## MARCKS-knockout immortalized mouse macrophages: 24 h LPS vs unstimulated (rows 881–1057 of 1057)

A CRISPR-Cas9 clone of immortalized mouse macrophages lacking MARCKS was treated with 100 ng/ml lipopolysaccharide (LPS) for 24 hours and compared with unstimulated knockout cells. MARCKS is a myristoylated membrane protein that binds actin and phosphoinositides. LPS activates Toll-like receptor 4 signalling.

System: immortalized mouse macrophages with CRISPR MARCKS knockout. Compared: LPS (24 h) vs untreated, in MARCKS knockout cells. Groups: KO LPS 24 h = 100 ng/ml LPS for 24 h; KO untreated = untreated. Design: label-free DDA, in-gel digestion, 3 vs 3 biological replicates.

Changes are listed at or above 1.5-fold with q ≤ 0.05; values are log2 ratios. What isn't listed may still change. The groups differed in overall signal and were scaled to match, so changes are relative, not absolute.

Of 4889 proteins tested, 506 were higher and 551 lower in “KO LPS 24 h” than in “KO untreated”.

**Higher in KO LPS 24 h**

| Gene | Name | Log2 ratio | q |
| --- | --- | --- | --- |
| Romo1 | Reactive oxygen species modulator 1 | +0.6 | 0.001 |
| Nup214 | Nuclear pore complex protein Nup214 | +0.6 | 0.001 |
| Ncapg2 | Condensin-2 complex subunit G2 | +0.6 | 0.04 |
| Ubl4a | Ubiquitin-like protein 4A | +0.6 | 0.009 |
| Mettl16 | RNA N(6)-adenosine-methyltransferase METTL16 | +0.6 | 0.005 |
| Tex10 | Testis-expressed protein 10 | +0.6 | 0.003 |
| Mipep | Mitochondrial intermediate peptidase | +0.6 | 0.02 |
| Surf1 | Surfeit locus protein 1 | +0.6 | 0.04 |
| Ddx54 | ATP-dependent RNA helicase DDX54 | +0.6 | 0.003 |
| Larp4 | La-related protein 4 | +0.6 | 0.001 |
| Ccnb1 | G2/mitotic-specific cyclin-B1 | +0.6 | 0.003 |
| Slc16a10 | Monocarboxylate transporter 10 | +0.6 | 0.02 |
| Rpl7 | Large ribosomal subunit protein uL30 | +0.6 | 4e-05 |
| Pomp | Proteasome maturation protein | +0.6 | 0.05 |
| Aurka | Aurora kinase A | +0.6 | 0.02 |
| Lamp1 | Lysosome-associated membrane glycoprotein 1 | +0.6 | 0.04 |
| Naa50 | N-alpha-acetyltransferase 50 | +0.6 | 0.0003 |
| Srm | Spermidine synthase | +0.6 | 0.0003 |
| Tra2a | Transformer-2 protein homolog alpha | +0.6 | 0.007 |
| Rpp40 | Ribonuclease P protein subunit p40 | +0.6 | 0.01 |
| Rpl10a | Large ribosomal subunit protein uL1 | +0.6 | 0.0003 |
| Bag6 | Large proline-rich protein BAG6 | +0.6 | 0.0006 |
| Prpf40a | Pre-mRNA-processing factor 40 homolog A | +0.6 | 0.008 |
| Dimt1 | Dimethyladenosine transferase | +0.6 | 0.003 |
| Rpl31 | Large ribosomal subunit protein eL31 | +0.6 | 0.0001 |
| Frmd8 | FERM domain-containing protein 8 | +0.6 | 0.002 |
| Impdh2 | Inosine-5'-monophosphate dehydrogenase 2 | +0.6 | 4e-05 |
| Pfdn2 | Prefoldin subunit 2 | +0.6 | 0.003 |
| Gtf2f2 | General transcription factor IIF subunit 2 | +0.6 | 0.005 |
| Eif5 | Eukaryotic translation initiation factor 5 | +0.6 | 0.0006 |
| Rsl1d1 | Ribosomal L1 domain-containing protein 1 | +0.6 | 7e-05 |
| Polr3c | DNA-directed RNA polymerase III subunit RPC3 | +0.6 | 0.01 |
| Rrm2 | Ribonucleoside-diphosphate reductase subunit M2 | +0.6 | 0.001 |
| Gtf2f1 | General transcription factor IIF subunit 1 | +0.6 | 0.004 |
| Kif4 | Chromosome-associated kinesin KIF4 | +0.6 | 0.009 |
| Dhfr | Dihydrofolate reductase | +0.6 | 0.002 |
| Dnaaf5 | Dynein axonemal assembly factor 5 | +0.6 | 0.003 |
| Umps | Uridine 5'-monophosphate synthase | +0.6 | 7e-05 |
| Ik | Protein Red | +0.6 | 0.007 |
| Vars2 | Valine--tRNA ligase, mitochondrial | +0.6 | 0.02 |
| Ctr9 | RNA polymerase-associated protein CTR9 homolog | +0.6 | 0.007 |
| Fkbp11 | Peptidyl-prolyl cis-trans isomerase FKBP11 | +0.6 | 0.001 |
| Chd1l | Chromodomain-helicase-DNA-binding protein 1-like | +0.6 | 0.04 |
| Urb1 | Nucleolar pre-ribosomal-associated protein 1 | +0.6 | 0.007 |
| Itga5 | Integrin alpha-5 | +0.6 | 0.01 |
| Eya3 | Protein phosphatase EYA3 | +0.6 | 0.02 |

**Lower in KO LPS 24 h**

| Gene | Protein | Log2 ratio | q |
| --- | --- | --- | --- |
| Vps16 | Vacuolar protein sorting-associated protein 16 homolog | -0.7 | 0.001 |
| Rpl9 | Large ribosomal subunit protein uL6 | -0.7 | 0.0003 |
| Cdc73 | Parafibromin | -0.7 | 0.0006 |
| Asph | Aspartyl/asparaginyl beta-hydroxylase | -0.7 | 0.001 |
| Hmmr | Hyaluronan mediated motility receptor | -0.7 | 0.04 |
| Rbms1 | RNA-binding motif, single-stranded-interacting protein 1 | -0.7 | 0.04 |
| Traf1 | TNF receptor-associated factor 1 | -0.7 | 0.01 |
| Ly86 | Lymphocyte antigen 86 | -0.7 | 0.03 |
| Cln5 | Bis(monoacylglycero)phosphate synthase CLN5 | -0.7 | 0.03 |
| Nherf1 | Na(+)/H(+) exchange regulatory cofactor NHE-RF1 | -0.7 | 0.02 |
| Itgb2 | Integrin beta-2 | -0.7 | 0.002 |
| Dusp3 | Dual specificity protein phosphatase 3 | -0.7 | 0.002 |
| Actr10 | Actin-related protein 10 | -0.7 | 0.003 |
| Idh1 | Isocitrate dehydrogenase [NADP] cytoplasmic | -0.7 | 7e-05 |
| Suclg2 | Succinate--CoA ligase [GDP-forming] subunit beta, mitochondrial | -0.7 | 0.0002 |
| Cct3 | T-complex protein 1 subunit gamma | -0.7 | 0.0005 |
| Erbin | Erbin | -0.7 | 0.04 |
| Colgalt1 | Procollagen galactosyltransferase 1 | -0.7 | 0.002 |
| Rab24 | Ras-related protein Rab-24 | -0.7 | 0.002 |
| Ppa2 | Inorganic pyrophosphatase 2, mitochondrial | -0.7 | 0.02 |
| Dsp | Desmoplakin | -0.7 | 0.05 |
| Pdhb | Pyruvate dehydrogenase E1 component subunit beta, mitochondrial | -0.7 | 0.0004 |
| Hmgcs1 | Hydroxymethylglutaryl-CoA synthase, cytoplasmic | -0.7 | 0.002 |
| Mvd | Diphosphomevalonate decarboxylase | -0.7 | 0.0007 |
| Mdh1 | Malate dehydrogenase, cytoplasmic | -0.7 | 0.0001 |
| Gm2a | Ganglioside GM2 activator | -0.7 | 0.009 |
| Isoc2a | Isochorismatase domain-containing protein 2A | -0.7 | 0.01 |
| Snx3 | Sorting nexin-3 | -0.7 | 0.001 |
| Vps13c | Intermembrane lipid transfer protein VPS13C | -0.7 | 0.001 |
| Ethe1 | Persulfide dioxygenase ETHE1, mitochondrial | -0.7 | 0.01 |
| Fmnl1 | Formin-like protein 1 | -0.7 | 0.0003 |
| Myo1c | Unconventional myosin-Ic | -0.7 | 0.0005 |
| Agps | Alkyldihydroxyacetonephosphate synthase, peroxisomal | -0.7 | 0.001 |
| Prxl2a | Peroxiredoxin-like 2A | -0.7 | 0.006 |
| Afg1l | AFG1-like ATPase | -0.7 | 0.03 |
| Apeh | Acylamino-acid-releasing enzyme | -0.7 | 0.002 |
| Atg7 | Ubiquitin-like modifier-activating enzyme ATG7 | -0.7 | 0.004 |
| Gmfg | Glia maturation factor gamma | -0.7 | 0.02 |
| Arpc1b | Actin-related protein 2/3 complex subunit 1B | -0.7 | 9e-05 |
| Fam162a | Protein FAM162A | -0.7 | 0.003 |
| Pf4 | Platelet factor 4 | -0.7 | 0.04 |
| Bcat2 | Branched-chain-amino-acid aminotransferase, mitochondrial | -0.7 | 0.0009 |
| Acaa1a | 3-ketoacyl-CoA thiolase A, peroxisomal | -0.7 | 8e-05 |
| Mpi | Mannose-6-phosphate isomerase | -0.7 | 0.03 |
| Dnase2 | Deoxyribonuclease-2-alpha | -0.7 | 0.01 |
| Echs1 | Enoyl-CoA hydratase, mitochondrial | -0.7 | 0.002 |
| Tsnax | Translin-associated protein X | -0.7 | 0.0004 |
| Ndufa4 | Cytochrome c oxidase subunit NDUFA4 | -0.7 | 0.003 |
| Hbs1l | HBS1-like protein | -0.7 | 0.02 |
| Lmna | Prelamin-A/C | -0.7 | 3e-05 |
| Alkbh5 | RNA demethylase ALKBH5 | -0.7 | 0.03 |
| Blvra | Biliverdin reductase A | -0.7 | 5e-05 |
| Hnrnpul2 | Heterogeneous nuclear ribonucleoprotein U-like protein 2 | -0.7 | 0.003 |
| Mvp | Major vault protein | -0.7 | 0.001 |
| Akr7a2 | Aflatoxin B1 aldehyde reductase member 2 | -0.7 | 0.002 |
| Ndufb7 | NADH dehydrogenase [ubiquinone] 1 beta subcomplex subunit 7 | -0.7 | 0.02 |
| Mtco1 | Cytochrome c oxidase subunit 1 | -0.7 | 0.01 |
| Slc25a1 | Tricarboxylate transport protein, mitochondrial | -0.7 | 0.004 |
| Nqo2 | Ribosyldihydronicotinamide dehydrogenase [quinone] | -0.7 | 0.01 |
| Ap1s1 | AP-1 complex subunit sigma-1A | -0.7 | 0.04 |
| Atp1a1 | Sodium/potassium-transporting ATPase subunit alpha-1 | -0.7 | 0.0006 |
| Cpne3 | Copine-3 | -0.7 | 0.003 |
| Sil1 | Nucleotide exchange factor SIL1 | -0.7 | 0.0005 |
| Prkcd | Protein kinase C delta type | -0.7 | 0.001 |
| Ndufaf5 | Arginine-hydroxylase NDUFAF5, mitochondrial | -0.7 | 0.02 |
| Eci1 | Enoyl-CoA delta isomerase 1, mitochondrial | -0.7 | 0.0008 |
| Tmx2 | Thioredoxin-related transmembrane protein 2 | -0.7 | 0.007 |
| Cnpy2 | Protein canopy homolog 2 | -0.7 | 0.001 |
| Phc2 | Polyhomeotic-like protein 2 | -0.7 | 0.01 |
| Lrrc57 | Leucine-rich repeat-containing protein 57 | -0.7 | 0.005 |
| Ccdc25 | Coiled-coil domain-containing protein 25 | -0.7 | 6e-05 |
| Xrcc4 | DNA repair protein XRCC4 | -0.7 | 0.007 |
| Wipf1 | WAS/WASL-interacting protein family member 1 | -0.7 | 0.003 |
| Commd10 | COMM domain-containing protein 10 | -0.7 | 0.01 |
| Wdfy4 | WD repeat- and FYVE domain-containing protein 4 | -0.6 | 0.009 |
| Scamp2 | Secretory carrier-associated membrane protein 2 | -0.6 | 0.04 |
| Snx2 | Sorting nexin-2 | -0.6 | 4e-05 |
| Sqor | Sulfide:quinone oxidoreductase, mitochondrial | -0.6 | 9e-05 |
| Cers2 | Ceramide synthase 2 | -0.6 | 0.0007 |
| Capza2 | F-actin-capping protein subunit alpha-2 | -0.6 | 0.01 |
| Hsd17b4 | Peroxisomal multifunctional enzyme type 2 | -0.6 | 0.0001 |
| Rbpj | Recombining binding protein suppressor of hairless | -0.6 | 0.01 |
| Gba1 | Lysosomal acid glucosylceramidase | -0.6 | 0.002 |
| Ctdp1 | RNA polymerase II subunit A C-terminal domain phosphatase | -0.6 | 0.002 |
| Pkn1 | Serine/threonine-protein kinase N1 | -0.6 | 0.01 |
| Niban2 | Protein Niban 2 | -0.6 | 0.0002 |
| Ube2g2 | Ubiquitin-conjugating enzyme E2 G2 | -0.6 | 0.04 |
| Prkar1a | cAMP-dependent protein kinase type I-alpha regulatory subunit | -0.6 | 0.0007 |
| S100a6 | Protein S100-A6 | -0.6 | 0.01 |
| Pdcd10 | Programmed cell death protein 10 | -0.6 | 0.001 |
| Arhgap17 | Rho GTPase-activating protein 17 | -0.6 | 0.004 |
| Dglucy | D-glutamate cyclase, mitochondrial | -0.6 | 0.02 |
| Armc1 | Armadillo repeat-containing protein 1 | -0.6 | 0.004 |
| Wdr48 | WD repeat-containing protein 48 | -0.6 | 0.04 |
| Acaca | Acetyl-CoA carboxylase 1 | -0.6 | 0.005 |
| Tgm2 | Protein-glutamine gamma-glutamyltransferase 2 | -0.6 | 0.0002 |
| Vps33a | Vacuolar protein sorting-associated protein 33A | -0.6 | 0.001 |
| Pde4dip | Myomegalin | -0.6 | 0.006 |
| Jak1 | Tyrosine-protein kinase JAK1 | -0.6 | 0.003 |
| Nceh1 | Neutral cholesterol ester hydrolase 1 | -0.6 | 0.009 |
| Smc3 | Structural maintenance of chromosomes protein 3 | -0.6 | 0.0004 |
| Ppp3ca | Protein phosphatase 3 catalytic subunit alpha | -0.6 | 0.001 |
| Msmo1 | Methylsterol monooxygenase 1 | -0.6 | 0.03 |
| Osbp | Oxysterol-binding protein 1 | -0.6 | 0.01 |
| Actn1 | Alpha-actinin-1 | -0.6 | 0.004 |
| Elp1 | Elongator complex protein 1 | -0.6 | 0.0009 |
| Nudt19 | Acyl-coenzyme A diphosphatase NUDT19 | -0.6 | 0.02 |
| Iscu | Iron-sulfur cluster assembly enzyme ISCU | -0.6 | 0.04 |
| Tmem43 | Transmembrane protein 43 | -0.6 | 0.002 |
| Ctsa | Lysosomal protective protein | -0.6 | 0.0004 |
| Fabp3 | Fatty acid-binding protein, heart | -0.6 | 0.04 |
| Timm29 | Mitochondrial import inner membrane translocase subunit Tim29 | -0.6 | 0.02 |
| Ptdss1 | Phosphatidylserine synthase 1 | -0.6 | 0.04 |
| Hip1 | Huntingtin-interacting protein 1 | -0.6 | 0.0006 |
| Dkc1 | H/ACA ribonucleoprotein complex subunit DKC1 | -0.6 | 0.0004 |
| Comt | Catechol O-methyltransferase | -0.6 | 0.005 |
| Rab7a | Ras-related protein Rab-7a | -0.6 | 6e-05 |
| Sdhd | Succinate dehydrogenase [ubiquinone] cytochrome b small subunit, mitochondrial | -0.6 | 0.006 |
| Gla | Alpha-galactosidase A | -0.6 | 0.005 |
| Hm13 | Signal peptide peptidase | -0.6 | 0.004 |
| Card9 | Caspase recruitment domain-containing protein 9 | -0.6 | 0.02 |
| Apmap | Adipocyte plasma membrane-associated protein | -0.6 | 0.0008 |
| Setdb1 | Histone-lysine N-methyltransferase SETDB1 | -0.6 | 0.05 |
| Man2a1 | Alpha-mannosidase 2 | -0.6 | 0.002 |
| Rab8b | Ras-related protein Rab-8B | -0.6 | 0.002 |
| Akr1a1 | Aldo-keto reductase family 1 member A1 | -0.6 | 0.0001 |
| Aldh16a1 | Aldehyde dehydrogenase family 16 member A1 | -0.6 | 0.02 |
| Araf | Serine/threonine-protein kinase A-Raf | -0.6 | 0.007 |
| Ctsb | Cathepsin B | -0.6 | 0.0002 |
| Akr1b8 | Aldose reductase-related protein 2 | -0.6 | 0.0006 |
| Hk1 | Hexokinase-1 | -0.6 | 0.0009 |